== BT_1192 – Putative xylanase in Bacteroides thetaiotaomicron ==

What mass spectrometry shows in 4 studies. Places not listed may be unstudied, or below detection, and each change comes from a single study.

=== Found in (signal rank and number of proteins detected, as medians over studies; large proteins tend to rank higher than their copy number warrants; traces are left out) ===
cultured cells  no. 1200 of 2000 (3 studies, 550 to 1300)
cultured cells (Bacteroides thetaiotaomicron with Agathobacter rectalis)  no. 1200 of 2000 (1 study)

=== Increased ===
egg-white protein vs glucose as sole carbon source [Bacteroides thetaiotaomicron VPI-5482 cultures in minimal medium]: 3× (n=3)
mucin vs glucose as sole carbon source [Bacteroides thetaiotaomicron VPI-5482 cultures in minimal medium]: 2.3× (n=3)
soy protein vs glucose as sole carbon source [Bacteroides thetaiotaomicron VPI-5482 cultures in minimal medium]: 2.8× (n=3)

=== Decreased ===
BT1221 (G6PDH) deletion vs wild type [whole cells of Bacteroides thetaiotaomicron VPI-5482]: 2.4× (n=6)